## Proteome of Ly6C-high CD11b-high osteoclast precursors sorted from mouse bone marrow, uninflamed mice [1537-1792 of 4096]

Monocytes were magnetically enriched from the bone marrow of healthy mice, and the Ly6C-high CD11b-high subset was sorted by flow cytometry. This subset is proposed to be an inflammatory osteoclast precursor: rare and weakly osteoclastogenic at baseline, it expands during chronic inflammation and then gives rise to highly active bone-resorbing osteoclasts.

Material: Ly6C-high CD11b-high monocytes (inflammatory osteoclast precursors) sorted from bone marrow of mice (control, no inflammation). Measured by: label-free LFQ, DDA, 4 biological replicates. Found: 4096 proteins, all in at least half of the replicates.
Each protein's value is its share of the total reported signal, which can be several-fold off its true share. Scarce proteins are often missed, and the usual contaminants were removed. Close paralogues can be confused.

rank	gene	amount (ppm)	detected in
1537	Sec13	65	4/4
1538	Ogt	65	4/4
1539	Gfus	65	4/4
1540	Strn4	65	4/4
1541	Sugt1	65	4/4
1542	Tial1	65	4/4
1543	Mri1	65	4/4
1544	Cnpy2	65	4/4
1545	Nup214	65	4/4
1546	Vamp3/Vamp2	65	4/4
1547	Padi2	65	4/4
1548	Selenoh	65	4/4
1549	Maz	65	4/4
1550	Eif3k	65	4/4
1551	Cdk2	65	4/4
1552	Cggbp1	65	4/4
1553	Lsm2	65	4/4
1554	Rfc3	65	4/4
1555	Ccdc88b	65	4/4
1556	Hnrnpdl	65	4/4
1557	Wdr82	64	4/4
1558	Pstpip2	64	4/4
1559	Lsm8	64	4/4
1560	Prpf3	64	4/4
1561	Tbl1xr1	64	4/4
1562	Cr1l	64	4/4
1563	Itpr1	64	4/4
1564	Svil	64	4/4
1565	Ndufa13	64	4/4
1566	Acadvl	63	4/4
1567	Sh3glb1	63	4/4
1568	Dhrs7	63	4/4
1569	Sfxn1	63	4/4
1570	Gatd3	63	4/4
1571	Rif1	63	4/4
1572	Gas7	63	4/4
1573	Irgm1	63	4/4
1574	Sltm	63	4/4
1575	Arhgap30	63	4/4
1576	Pold2	63	4/4
1577	Timm44	63	4/4
1578	Prpf4	63	4/4
1579	Wasf2	62	4/4
1580	Pfdn2	62	4/4
1581	Gtf2i	62	4/4
1582	Pola1	62	4/4
1583	Plod3	62	4/4
1584	Ssr1	62	4/4
1585	Supt6h	62	4/4
1586	Rock1	62	4/4
1587	Ripk1	62	4/4
1588	Tm9sf3	62	4/4
1589	Usp9x	62	4/4
1590	Chchd3	62	4/4
1591	Sephs1	61	4/4
1592	Stt3b	61	4/4
1593	Csf1r	61	4/4
1594	Eif3j1/Eif3j2	61	4/4
1595	Apip	61	4/4
1596	Skp1	61	4/4
1597	Atp6v1d	60	4/4
1598	Nt5c	60	4/4
1599	Spcs3	60	4/4
1600	Pdcd10	60	4/4
1601	Acox3	60	4/4
1602	Rnaseh2b	60	4/4
1603	Mdc1	60	4/4
1604	Ankrd13a	60	4/4
1605	Papss1	60	4/4
1606	Bola2	60	4/4
1607	Ugdh	60	4/4
1608	Vps26a	60	4/4
1609	Rfc1	60	4/4
1610	Gnb1	60	4/4
1611	Supv3l1	60	3/4
1612	Mlkl	59	4/4
1613	Pigs	59	4/4
1614	Sec62	59	4/4
1615	Emc1	59	4/4
1616	Ccdc50	59	4/4
1617	Arfip1	59	4/4
1618	Tnpo3	59	4/4
1619	Rassf4	59	4/4
1620	Gak	59	4/4
1621	Herc4	59	4/4
1622	Rel	59	4/4
1623	Nceh1	59	4/4
1624	Trim25	59	4/4
1625	Plek	58	4/4
1626	Frg1	58	4/4
1627	Sptlc2	58	4/4
1628	Srp14	58	4/4
1629	Isoc1	58	4/4
1630	Ythdf1	58	4/4
1631	Dnpep	58	4/4
1632	Nop10	58	4/4
1633	Crkl	58	4/4
1634	Nhsl2	58	4/4
1635	Rnaset2b/Rnaset2a	58	4/4
1636	Prpf38b	58	4/4
1637	Itga4	58	4/4
1638	Ap3d1	58	4/4
1639	Oxsr1	57	4/4
1640	Dhx38	57	4/4
1641	Card9	57	4/4
1642	Map7d1	57	4/4
1643	Cyb5a	57	4/4
1644	Exosc10	57	4/4
1645	Ctps2	57	4/4
1646	Timm50	57	4/4
1647	Fkbp2	57	4/4
1648	Vps36	57	4/4
1649	Psmd9	57	4/4
1650	Impa2	57	4/4
1651	Zc3h18	57	4/4
1652	Trio	57	4/4
1653	Gtf2f2	57	4/4
1654	Myo5a	57	4/4
1655	Msh2	57	4/4
1656	Usp4	56	4/4
1657	Mat2b	56	4/4
1658	Tfg	56	4/4
1659	Rigi	56	4/4
1660	Nup35	56	4/4
1661	Ogfr	56	4/4
1662	Aldh4a1	56	4/4
1663	Abcf2	56	4/4
1664	Arf6	56	4/4
1665	Pla2g4a	56	4/4
1666	Sri	56	4/4
1667	Aco1	56	4/4
1668	Palm	56	4/4
1669	Eif2b2	56	4/4
1670	Tbca	56	4/4
1671	Abhd12	56	4/4
1672	Dok3	56	4/4
1673	Prps1	56	4/4
1674	Rab18	56	4/4
1675	Ptrh2	55	4/4
1676	Prrc2a	55	4/4
1677	Flot1	55	4/4
1678	Ndufs5	55	4/4
1679	Psme3	55	4/4
1680	Hpf1	55	4/4
1681	Ap3m1	55	4/4
1682	Akt1	55	4/4
1683	Arhgap4	55	4/4
1684	Far1	55	4/4
1685	Sirpa	55	4/4
1686	Mcmbp	55	4/4
1687	Apobec3	55	4/4
1688	Plpbp	55	4/4
1689	Gigyf2	55	4/4
1690	Septin6	54	4/4
1691	Uchl3/Uchl4	54	4/4
1692	Sec23a	54	4/4
1693	Rassf2	54	4/4
1694	Pik3r1	54	4/4
1695	Cops3	54	4/4
1696	Ago2	54	4/4
1697	Smarce1	54	4/4
1698	Pgm3	54	4/4
1699	Atrx	54	4/4
1700	Gng12	54	4/4
1701	Usp48	54	4/4
1702	Flot2	54	4/4
1703	Usp39	54	4/4
1704	Trafd1	54	4/4
1705	Ep300	54	4/4
1706	Morc3	54	4/4
1707	Arrb1	54	4/4
1708	Kdm3b	53	4/4
1709	Map4k1	53	4/4
1710	Zmpste24	53	4/4
1711	Actbl2	53	4/4
1712	Hnrnph3	53	4/4
1713	Map2k3	53	4/4
1714	Necap2	53	4/4
1715	Abcb7	53	4/4
1716	Ctps1	53	4/4
1717	Hacd2	53	4/4
1718	Sord	53	4/4
1719	Creg1	53	4/4
1720	Pqbp1	53	4/4
1721	Mrpl12	53	4/4
1722	Cpsf3	53	4/4
1723	Flnb	53	4/4
1724	Dnajc2	53	4/4
1725	Atp13a1	52	4/4
1726	Uhrf1	52	4/4
1727	Syne2	52	4/4
1728	Gtf2b	52	4/4
1729	Rap2b	52	4/4
1730	Snrpb2	52	4/4
1731	Opa1	52	4/4
1732	Emb	52	4/4
1733	Swap70	52	4/4
1734	Hpse	52	4/4
1735	Nat10	52	4/4
1736	Fxr1	51	4/4
1737	Rap1a	51	4/4
1738	Prrc1	51	4/4
1739	Naxd	51	4/4
1740	Lsm14a	51	4/4
1741	Drg1	51	4/4
1742	Thoc2	51	4/4
1743	Lactb	51	4/4
1744	Rrp12	51	4/4
1745	Arhgef7	51	4/4
1746	Prkar2b	51	4/4
1747	Ndufs3	51	4/4
1748	Cisd1	51	4/4
1749	Fmr1	51	4/4
1750	Gmppb	51	4/4
1751	Strn	51	4/4
1752	Tmem214	51	4/4
1753	Tpd52l2	51	4/4
1754	Purb	51	4/4
1755	Snx12	50	4/4
1756	Cul3	50	4/4
1757	Ykt6	50	4/4
1758	Smap2	50	4/4
1759	Apeh	50	4/4
1760	Hat1	50	4/4
1761	Znf706	50	4/4
1762	Fkbp8	50	4/4
1763	Ppp2r5a	50	4/4
1764	Rasa4	50	4/4
1765	Usp15	50	4/4
1766	Pycr3	50	4/4
1767	Cryzl1	49	4/4
1768	Rbm10	49	4/4
1769	Ddt	49	4/4
1770	Qdpr	49	4/4
1771	Gabpa	49	4/4
1772	Akap13	49	4/4
1773	Dut	49	4/4
1774	Emc8	49	4/4
1775	Scamp3	49	4/4
1776	Rab21	49	4/4
1777	Cers6	49	4/4
1778	Rer1	49	4/4
1779	Bcas2	49	4/4
1780	Rab5b	49	4/4
1781	Rbm22	48	4/4
1782	Nqo2	48	4/4
1783	Pstpip1	48	4/4
1784	Chmp2a	48	4/4
1785	Washc2	48	4/4
1786	Ppp6r3	48	4/4
1787	Atxn10	48	4/4
1788	Atad2b	48	4/4
1789	Sp3	48	4/4
1790	Fnbp1	48	4/4
1791	Ubqln2	48	4/4
1792	Tmed3	48	4/4